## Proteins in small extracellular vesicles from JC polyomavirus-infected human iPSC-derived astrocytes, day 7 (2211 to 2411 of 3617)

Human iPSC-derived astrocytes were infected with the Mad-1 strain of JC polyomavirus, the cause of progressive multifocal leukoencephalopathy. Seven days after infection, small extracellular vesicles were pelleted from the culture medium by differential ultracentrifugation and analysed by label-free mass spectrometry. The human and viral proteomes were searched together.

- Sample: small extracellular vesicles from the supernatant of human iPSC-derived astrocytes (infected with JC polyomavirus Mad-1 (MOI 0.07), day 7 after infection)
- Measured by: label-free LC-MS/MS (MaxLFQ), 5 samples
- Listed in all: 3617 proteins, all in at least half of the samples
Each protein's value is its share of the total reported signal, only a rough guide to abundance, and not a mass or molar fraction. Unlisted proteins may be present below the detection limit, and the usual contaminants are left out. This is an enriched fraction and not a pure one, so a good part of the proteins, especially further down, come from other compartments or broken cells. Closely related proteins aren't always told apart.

USP6NL (USP6 N-terminal-like protein): 19 ppm, usual location: Golgi and cytoplasmic vesicle; ZW10 (Centromere/kinetochore protein zw10 homolog): 19 ppm, usual location: cytoplasm and endoplasmic reticulum; COL5A2 (Collagen alpha-2(V) chain): 19 ppm, usual location: secreted and extracellular space; CRYZL1 (Quinone oxidoreductase-like protein 1): 19 ppm, usual location: early endosome; TICAM2/TMED7 (TIR domain-containing adapter molecule 2): 19 ppm, usual location: cytoplasm and Golgi; DERA (Deoxyribose-phosphate aldolase): 19 ppm, usual location: cytoplasm and cytoplasmic granule; DDX20 (Probable ATP-dependent RNA helicase DDX20): 19 ppm, usual location: cytoplasm and nucleus; ATP5PO (ATP synthase peripheral stalk subunit OSCP, mitochondrial): 19 ppm, usual location: mitochondrion; FRS2 (Fibroblast growth factor receptor substrate 2): 19 ppm, usual location: endomembrane system; HS2ST1 (Heparan sulfate 2-O-sulfotransferase 1): 19 ppm, usual location: Golgi; NOP2 (28S rRNA (cytosine(4447)-C(5))-methyltransferase): 19 ppm, usual location: nucleus and nucleolus; VPS16 (Vacuolar protein sorting-associated protein 16 homolog): 19 ppm, usual location: late endosome membrane and lysosome; SERINC5 (Serine incorporator 5): 19 ppm, detected in 4 of 5, usual location: cell membrane and cytoplasm; WASF1 (Actin-binding protein WASF1): 19 ppm, usual location: cytoplasm and cytoskeleton; ADI1 (Acireductone dioxygenase): 19 ppm, usual location: cytoplasm and nucleus; TMED4 (Transmembrane emp24 domain-containing protein 4): 19 ppm, detected in 4 of 5, usual location: endoplasmic reticulum; KIAA0319L (Dyslexia-associated protein KIAA0319-like protein): 18 ppm, usual location: cytoplasmic granule membrane and Golgi; NECAP2 (Adaptin ear-binding coat-associated protein 2): 18 ppm, usual location: cytoplasmic vesicle and clathrin-coated vesicle membrane; ROR1 (Inactive tyrosine-protein kinase transmembrane receptor ROR1): 18 ppm, usual location: membrane and cell projection; PPP6C (Serine/threonine-protein phosphatase 6 catalytic subunit): 18 ppm, detected in 4 of 5, usual location: mitochondrion and cytoplasm; CLCN7 (H(+)/Cl(-) exchange transporter 7): 18 ppm, usual location: lysosome; PLBD2 (Putative phospholipase B-like 2): 18 ppm, usual location: lysosome; APC (Adenomatous polyposis coli protein): 18 ppm, usual location: cell junction and adherens junction; GALE (UDP-glucose 4-epimerase): 18 ppm, detected in 4 of 5; AHSA1 (Activator of 90 kDa heat shock protein ATPase homolog 1): 18 ppm, detected in 4 of 5, usual location: cytoplasm and cytosol; VWA1 (von Willebrand factor A domain-containing protein 1): 18 ppm, usual location: secreted and extracellular space.
TKFC (Triokinase/FMN cyclase): 18 ppm; HDAC2 (Histone deacetylase 2): 18 ppm, usual location: nucleus and cytoplasm; C11orf68 (UPF0696 protein C11orf68): 18 ppm; FAM171B (Protein FAM171B): 18 ppm, usual location: cytoplasmic granule and membrane; CALCRL (Calcitonin gene-related peptide type 1 receptor): 18 ppm, detected in 4 of 5, usual location: cell membrane; TXN2 (Thioredoxin, mitochondrial): 18 ppm, detected in 4 of 5, usual location: mitochondrion; NUDT9 (ADP-ribose pyrophosphatase, mitochondrial): 18 ppm, usual location: mitochondrion; CPNE8 (Copine-8): 18 ppm, detected in 3 of 5; PDIA5 (Protein disulfide-isomerase A5): 18 ppm, usual location: endoplasmic reticulum; AARSD1 (Alanyl-tRNA editing protein Aarsd1): 18 ppm, usual location: cytoplasm; DR1 (Protein Dr1): 18 ppm, usual location: nucleus; DNM3 (Dynamin-3): 18 ppm, usual location: cytoplasm and cytoskeleton; NDE1 (Nuclear distribution protein nudE homolog 1): 18 ppm, usual location: cytoplasm and cytoskeleton; STK25 (Serine/threonine-protein kinase 25): 18 ppm, usual location: cytoplasm and Golgi; SLC26A6 (Solute carrier family 26 member 6): 18 ppm, usual location: cell membrane and apical cell membrane; CHPF (Chondroitin sulfate synthase 2): 18 ppm, detected in 3 of 5, usual location: Golgi and cytoplasm; ESPN (Espin): 18 ppm, detected in 4 of 5, usual location: cytoplasm and cytoskeleton; CNPY4 (Protein canopy homolog 4): 18 ppm, detected in 4 of 5, usual location: secreted; EEF1E1 (Eukaryotic translation elongation factor 1 epsilon-1): 18 ppm, detected in 3 of 5, usual location: cytoplasm and cytosol; OCC1 (Overexpressed in colon carcinoma 1 protein): 18 ppm, detected in 4 of 5; BCAP29 (B-cell receptor-associated protein 29): 18 ppm, usual location: endoplasmic reticulum; SRSF5 (Serine/arginine-rich splicing factor 5): 18 ppm, usual location: nucleus; SRPK2 (SRSF protein kinase 2): 18 ppm, usual location: cytoplasm and nucleus; MVK (Mevalonate kinase): 18 ppm, usual location: cytoplasm and peroxisome; SERPINE2 (Glia-derived nexin): 18 ppm, usual location: secreted and extracellular space; CDK6 (Cyclin-dependent kinase 6): 18 ppm, detected in 4 of 5, usual location: cytoplasm and nucleus.
KIF1B (Kinesin-like protein KIF1B): 18 ppm, usual location: cytoplasm and cytoskeleton; BLOC1S1 (Biogenesis of lysosome-related organelles complex 1 subunit 1): 18 ppm, usual location: mitochondrion and cytoplasm; VANGL1 (Vang-like protein 1): 18 ppm, usual location: cell membrane; LSM8 (U6 snRNA-associated Sm-like protein LSm8): 18 ppm, usual location: nucleus; TNS1 (Tensin-1): 18 ppm, detected in 4 of 5, usual location: cell surface and cell junction; SEC24D (Protein transport protein Sec24D): 18 ppm, usual location: cytoplasmic vesicle and copii-coated vesicle membrane; PTRH2 (Peptidyl-tRNA hydrolase 2, mitochondrial): 18 ppm, usual location: mitochondrion; COMMD9 (COMM domain-containing protein 9): 18 ppm, usual location: nucleus and cytoplasmic vesicle; CDK5 (Cyclin-dependent kinase 5): 18 ppm, usual location: cytoplasm and nucleus; AGA (N(4)-(beta-N-acetylglucosaminyl)-L-asparaginase): 18 ppm, detected in 4 of 5, usual location: lysosome; GGT1 (Glutathione hydrolase 1 proenzyme): 18 ppm, usual location: cell membrane; ANO10 (Anoctamin-10): 18 ppm, usual location: cell membrane; MYEF2 (Myelin expression factor 2): 18 ppm, detected in 4 of 5, usual location: nucleus; EFR3A (Protein EFR3 homolog A): 18 ppm, usual location: cell membrane and cytoplasm; AASDHPPT (L-aminoadipate-semialdehyde dehydrogenase-phosphopantetheinyl transferase): 18 ppm, detected in 4 of 5, usual location: cytoplasm and cytosol; LCMT1 (Leucine carboxyl methyltransferase 1): 18 ppm; TBC1D13 (TBC1 domain family member 13): 18 ppm, usual location: membrane and cytoplasm; TMOD2 (Tropomodulin-2): 18 ppm, usual location: cytoplasm and cytoskeleton; DCK (Deoxycytidine kinase): 18 ppm, detected in 4 of 5, usual location: nucleus; GOLIM4 (Golgi integral membrane protein 4): 18 ppm, usual location: Golgi and endosome membrane; LNPK (Endoplasmic reticulum junction formation protein lunapark): 18 ppm, usual location: endoplasmic reticulum; DRAP1 (Dr1-associated corepressor): 17 ppm, usual location: nucleus; ARHGAP18 (Rho GTPase-activating protein 18): 17 ppm, usual location: cytoplasm; ACACA (Acetyl-CoA carboxylase 1): 17 ppm, usual location: cytoplasm and cytosol; LZIC (Protein LZIC): 17 ppm; LYPLA2 (Acyl-protein thioesterase 2): 17 ppm, detected in 4 of 5, usual location: cytoplasm.
TYMS (Thymidylate synthase): 17 ppm, usual location: nucleus and cytoplasm; VPS45 (Vacuolar protein sorting-associated protein 45): 17 ppm, usual location: Golgi and endosome membrane; DHCR24 (Delta(24)-sterol reductase): 17 ppm, detected in 4 of 5, usual location: endoplasmic reticulum and Golgi; DTD1 (D-aminoacyl-tRNA deacylase 1): 17 ppm, usual location: nucleus and cytoplasm; FAH (Fumarylacetoacetase): 17 ppm; BCAM (Basal cell adhesion molecule): 17 ppm, usual location: cell membrane; PSMB10 (Proteasome subunit beta type-10): 17 ppm, usual location: cytoplasm and nucleus; PTPN1 (Tyrosine-protein phosphatase non-receptor type 1): 17 ppm, usual location: endoplasmic reticulum; CPSF7 (Cleavage and polyadenylation specificity factor subunit 7): 17 ppm, detected in 4 of 5, usual location: nucleus and cytoplasm; STRN4 (Striatin-4): 17 ppm, usual location: cytoplasm; RRM2B (Ribonucleoside-diphosphate reductase subunit M2 B): 17 ppm, usual location: cytoplasm and nucleus; CYB5A (Cytochrome b5): 17 ppm, detected in 4 of 5, usual location: endoplasmic reticulum and microsome membrane; ACY1 (Aminoacylase-1): 17 ppm, usual location: cytoplasm; RUFY1 (RUN and FYVE domain-containing protein 1): 17 ppm, usual location: early endosome membrane; SNU13 (NHP2-like protein 1): 17 ppm, detected in 4 of 5, usual location: nucleus and nucleolus; SRRM2 (Serine/arginine repetitive matrix protein 2): 17 ppm, usual location: nucleus; RAB22A (Ras-related protein Rab-22A): 17 ppm, usual location: endosome membrane and cell membrane; GMPPA (Mannose-1-phosphate guanylyltransferase regulatory subunit alpha): 17 ppm, usual location: cytoplasm; CYFIP2 (Cytoplasmic FMR1-interacting protein 2): 17 ppm, usual location: cytoplasm and nucleus; UFC1 (Ubiquitin-fold modifier-conjugating enzyme 1): 17 ppm; MPI (Mannose-6-phosphate isomerase): 17 ppm, usual location: cytoplasm; GYG1 (Glycogenin-1): 17 ppm, usual location: cytoplasm and nucleus; BCL2L2/PABPN1 (Bcl-2-like protein 2): 17 ppm, detected in 4 of 5, usual location: mitochondrion; SKIC3 (Superkiller complex protein 3): 17 ppm, usual location: cytoplasm and nucleus; AK3 (GTP:AMP phosphotransferase AK3, mitochondrial): 17 ppm, usual location: mitochondrion; PRPS1 (Ribose-phosphate pyrophosphokinase 1): 17 ppm.
CAB39 (Calcium-binding protein 39): 17 ppm, detected in 4 of 5, usual location: cytoplasm; PRRC1 (Protein PRRC1): 17 ppm, detected in 4 of 5, usual location: Golgi and cytoplasm; TGOLN2 (Trans-Golgi network integral membrane protein 2): 17 ppm, usual location: cell membrane and Golgi; S1PR3 (Sphingosine 1-phosphate receptor 3): 17 ppm, detected in 4 of 5, usual location: cell membrane; AHCYL2 (Adenosylhomocysteinase 3): 17 ppm, usual location: cytoplasm and microsome; MEGF10 (Multiple epidermal growth factor-like domains protein 10): 17 ppm, detected in 4 of 5, usual location: cell membrane and cell projection; SLC12A9 (Solute carrier family 12 member 9): 17 ppm, usual location: cell membrane and lysosome; BZW2 (eIF5-mimic protein 1): 17 ppm, usual location: cytoplasm; HINT3 (Adenosine 5'-monophosphoramidase HINT3): 17 ppm, detected in 4 of 5, usual location: cytoplasm and nucleus; EIF3F (Eukaryotic translation initiation factor 3 subunit F): 17 ppm, detected in 4 of 5, usual location: cytoplasm; TIMM8A (Mitochondrial import inner membrane translocase subunit Tim8 A): 17 ppm, detected in 4 of 5, usual location: mitochondrion; EMC1 (ER membrane protein complex subunit 1): 17 ppm, usual location: endoplasmic reticulum; DAB2 (Disabled homolog 2): 17 ppm, usual location: cytoplasm and cytoplasmic vesicle; SCARF2 (Scavenger receptor class F member 2): 17 ppm, usual location: membrane; B3GAT3 (Galactosylgalactosylxylosylprotein 3-beta-glucuronosyltransferase 3): 17 ppm, usual location: Golgi; YIPF6 (Protein YIPF6): 17 ppm, detected in 4 of 5, usual location: Golgi; ENG (Endoglin): 17 ppm, usual location: cell membrane; EFHD2 (EF-hand domain-containing protein D2): 17 ppm, usual location: membrane raft; ADCY9 (Adenylate cyclase type 9): 17 ppm, usual location: cell membrane; YBX3 (Y-box-binding protein 3): 17 ppm, usual location: cytoplasm and nucleus; PPP1R9B (Neurabin-2): 17 ppm, usual location: cytoplasm and cytoskeleton; NCK2 (Cytoplasmic protein NCK2): 17 ppm, usual location: cytoplasm and endoplasmic reticulum; MTA2 (Metastasis-associated protein MTA2): 17 ppm, detected in 4 of 5, usual location: nucleus; SUCLG1 (Succinate--CoA ligase [ADP/GDP-forming] subunit alpha, mitochondrial): 17 ppm, detected in 4 of 5, usual location: mitochondrion; FN3KRP (Ketosamine-3-kinase): 17 ppm; OBSL1 (Obscurin-like protein 1): 17 ppm, detected in 4 of 5, usual location: cytoplasm and cytoskeleton.
CSNK1E (Casein kinase I isoform epsilon): 16 ppm, usual location: cytoplasm and nucleus; CUL4B (Cullin-4B): 16 ppm, usual location: cytoplasm and nucleus; RGS19 (Regulator of G-protein signaling 19): 16 ppm, usual location: membrane; SRPK1 (SRSF protein kinase 1): 16 ppm, usual location: cytoplasm and nucleus; EXOC3 (Exocyst complex component 3): 16 ppm, usual location: cytoplasm and perinuclear region; GMPR2 (GMP reductase 2): 16 ppm; PELO (Protein pelota homolog): 16 ppm, usual location: cytoplasm; NHP2 (H/ACA ribonucleoprotein complex subunit 2): 16 ppm, usual location: nucleus and nucleolus; CIAPIN1 (Anamorsin): 16 ppm, usual location: cytoplasm and nucleus; PIR (Pirin): 16 ppm, usual location: nucleus and cytoplasm; AP1S2 (AP-1 complex subunit sigma-2): 16 ppm, usual location: Golgi and cytoplasmic vesicle membrane; PIEZO1 (Piezo-type mechanosensitive ion channel component 1): 16 ppm, usual location: endoplasmic reticulum and cell membrane; IRS2 (Insulin receptor substrate 2): 16 ppm, usual location: cytoplasm and cytosol; ARHGAP29 (Rho GTPase-activating protein 29): 16 ppm; FABP3 (Fatty acid-binding protein, heart): 16 ppm, detected in 4 of 5, usual location: cytoplasm; STT3A (Dolichyl-diphosphooligosaccharide--protein glycosyltransferase subunit STT3A): 16 ppm, detected in 4 of 5, usual location: endoplasmic reticulum; FRMD6 (FERM domain-containing protein 6): 16 ppm, usual location: cytoplasm and cell membrane; TIMM13 (Mitochondrial import inner membrane translocase subunit Tim13): 16 ppm, detected in 4 of 5, usual location: mitochondrion; TXLNA (Alpha-taxilin): 16 ppm; GATD3 (Glutamine amidotransferase-like class 1 domain-containing protein 3, mitochondrial): 16 ppm, usual location: mitochondrion; SEL1L (Protein sel-1 homolog 1): 16 ppm, usual location: endoplasmic reticulum; PPP4C (Serine/threonine-protein phosphatase 4 catalytic subunit): 16 ppm, detected in 4 of 5, usual location: cytoplasm and nucleus; SHPK (Sedoheptulokinase): 16 ppm, usual location: cytoplasm; KIF3A (Kinesin-like protein KIF3A): 16 ppm, usual location: cytoplasm and cytoskeleton; HINT2 (Adenosine 5'-monophosphoramidase HINT2): 16 ppm, usual location: mitochondrion; ALG5 (Dolichyl-phosphate beta-glucosyltransferase): 16 ppm, detected in 4 of 5, usual location: endoplasmic reticulum.
NLN (Neurolysin, mitochondrial): 16 ppm, usual location: mitochondrion and cytoplasm; MOGS (Mannosyl-oligosaccharide glucosidase): 16 ppm, detected in 4 of 5, usual location: endoplasmic reticulum; GID8 (Glucose-induced degradation protein 8 homolog): 16 ppm, usual location: cytoplasm and nucleus; TGFB1 (Transforming growth factor beta-1 proprotein): 16 ppm, detected in 4 of 5, usual location: secreted and extracellular space; TRAP1 (Heat shock protein 75 kDa, mitochondrial): 16 ppm, detected in 4 of 5, usual location: mitochondrion; GCAT (2-amino-3-ketobutyrate coenzyme A ligase, mitochondrial): 16 ppm, detected in 4 of 5, usual location: mitochondrion and nucleus; EML4 (Echinoderm microtubule-associated protein-like 4): 16 ppm, usual location: cytoplasm and cytoskeleton; RETREG2 (Reticulophagy regulator 2): 16 ppm, usual location: endoplasmic reticulum; GSTM2 (Glutathione S-transferase Mu 2): 16 ppm, usual location: cytoplasm; ANKHD1 (Ankyrin repeat and KH domain-containing protein 1): 16 ppm, detected in 4 of 5, usual location: cytoplasm; TRIO (Triple functional domain protein): 16 ppm, usual location: cytoplasm and cell projection; DYNLT1 (Dynein light chain Tctex-type 1): 16 ppm, usual location: Golgi and cytoplasm; MID1 (E3 ubiquitin-protein ligase Midline-1): 16 ppm, detected in 4 of 5, usual location: cytoplasm and cytoskeleton; COL4A2 (Collagen alpha-2(IV) chain): 16 ppm, detected in 4 of 5, usual location: secreted and extracellular space; RASA1 (Ras GTPase-activating protein 1): 16 ppm, usual location: cytoplasm; ZNF326 (DBIRD complex subunit ZNF326): 16 ppm, usual location: nucleus; ABHD14B (Putative protein-lysine deacylase ABHD14B): 16 ppm, detected in 4 of 5, usual location: cytoplasm and nucleus; APOL2 (Apolipoprotein L2): 16 ppm, usual location: cytoplasm; GDF15 (Growth/differentiation factor 15): 16 ppm, detected in 3 of 5, usual location: secreted; ARPIN (Arpin): 16 ppm, usual location: cell projection and lamellipodium; ABR (Active breakpoint cluster region-related protein): 15 ppm, usual location: cell projection and dendritic spine; SEC11A (Signal peptidase complex catalytic subunit SEC11A): 15 ppm, detected in 4 of 5, usual location: endoplasmic reticulum; NUP62 (Nuclear pore glycoprotein p62): 15 ppm, detected in 4 of 5, usual location: nucleus and nuclear pore complex; NUP43 (Nucleoporin Nup43): 15 ppm, usual location: chromosome and centromere; NUMA1 (Nuclear mitotic apparatus protein 1): 15 ppm, usual location: nucleus and nucleoplasm; CDCA3 (Cell division cycle-associated protein 3): 15 ppm, usual location: cytoplasm and cytosol.
DNASE1L1 (Deoxyribonuclease-1-like 1): 15 ppm, detected in 3 of 5, usual location: endoplasmic reticulum; GPRIN1 (G protein-regulated inducer of neurite outgrowth 1): 15 ppm, usual location: cell membrane and cell projection; FAM98A (Protein FAM98A): 15 ppm; MGRN1 (E3 ubiquitin-protein ligase MGRN1): 15 ppm, usual location: early endosome and cytoplasm; MCM2 (DNA replication licensing factor MCM2): 15 ppm, usual location: nucleus and chromosome; TTLL12 (Tubulin--tyrosine ligase-like protein 12): 15 ppm, detected in 4 of 5, usual location: cytoplasm and midbody; DNAJC8 (DnaJ homolog subfamily C member 8): 15 ppm, usual location: nucleus; MYORG (Myogenesis-regulating glycosidase): 15 ppm, usual location: nucleus and endoplasmic reticulum; USP8 (Ubiquitin carboxyl-terminal hydrolase 8): 15 ppm, usual location: cytoplasm and nucleus; SRC (Proto-oncogene tyrosine-protein kinase Src): 15 ppm, usual location: cell membrane and mitochondrion; NDC80 (Kinetochore protein NDC80 homolog): 15 ppm, usual location: nucleus and chromosome; NAV1 (Neuron navigator 1): 15 ppm, usual location: cytoplasm and cytoskeleton; YTHDC2 (3'-5' RNA helicase YTHDC2): 15 ppm, usual location: cytoplasm and perinuclear region; ARL8A (ADP-ribosylation factor-like protein 8A): 15 ppm, usual location: late endosome membrane and lysosome; PRDX3 (Thioredoxin-dependent peroxide reductase, mitochondrial): 15 ppm, usual location: mitochondrion and cytoplasm; CNOT1 (CCR4-NOT transcription complex subunit 1): 15 ppm, usual location: cytoplasm and p-body; KCTD5 (BTB/POZ domain-containing protein KCTD5): 15 ppm, detected in 4 of 5, usual location: cytoplasm and cytosol; RAB12 (Ras-related protein Rab-12): 15 ppm; UBE2V1 (Ubiquitin-conjugating enzyme E2 variant 1): 15 ppm, usual location: nucleus.